# sdha-2 (Succinate dehydrogenase [ubiquinone] flavoprotein subunit, mitochondrial), Caenorhabditis elegans

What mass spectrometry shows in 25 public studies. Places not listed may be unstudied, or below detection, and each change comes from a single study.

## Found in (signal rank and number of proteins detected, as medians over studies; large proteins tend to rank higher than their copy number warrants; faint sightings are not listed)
* dauer larva: no. 280 of 3100 (1 study)
* larva: no. 340 of 3300 (1 study)
* gonad: no. 310 of 2500 (1 study)
* germline: no. 200 of 720 (1 study)
* young adult: no. 720 of 4900 (3 studies, 650 to 2400)
* intestine: no. 480 of 2100 (1 study)
* whole organism: no. 850 of 3800 (7 studies, 510 to 1400)
* whole animal: no. 990 of 4700 (4 studies, 740 to 1000)
* whole body: no. 1400 of 5100 (3 studies, 870 to 1600)
* adult worm: no. 970 of 2100 (1 study)
* embryo: no. 1000 of 1900 (1 study)
* whole worm: no. 920 of 1400 (1 study)

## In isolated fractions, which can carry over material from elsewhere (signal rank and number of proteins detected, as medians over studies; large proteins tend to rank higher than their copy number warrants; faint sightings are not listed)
* whole animal, polysomes: no. 270 of 2900 (1 study)
* whole animal, insoluble fraction: no. 930 of 3900 (1 study)

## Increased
* adult day 10 vs adult day 1 — single whole adult Caenorhabditis elegans worms — 1.7x (n=10)
* adult day 10 vs adult day 5 — single whole adult Caenorhabditis elegans worms — 1.7x (n=10)

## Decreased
* day 6 vs day 0, wild type — insoluble protein aggregates from Caenorhabditis elegans — 2.2x (n=3)
* added Sip1 vs no added chaperone — soluble fraction of lysate from non-synchronized hsp-17 deletion Caenorhabditis elegans heated at 37 °C — 1.5x (n=4)

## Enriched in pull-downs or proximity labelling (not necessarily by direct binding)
* GCN-1 pull-down vs N2 control — GFP-Trap pull-downs from Caenorhabditis elegans — 2.5x (n=3)
* Sip1 pull-down vs pre-immune serum control, at 37 °C — antiserum co-immunoprecipitations from lysate of mixed-stage Caenorhabditis elegans worms — quantified only in Sip1 37 °C (n=3)
* Hsp16.2 pull-down vs pre-immune serum control, at 37 °C — antiserum co-immunoprecipitations from lysate of mixed-stage Caenorhabditis elegans worms — quantified only in Hsp16.2 37 °C (n=3)
* ENDU-2::EGFP pull-down vs control pull-down — anti-GFP immunoprecipitates from Caenorhabditis elegans animals — quantified only in ENDU-2 IP (n=2)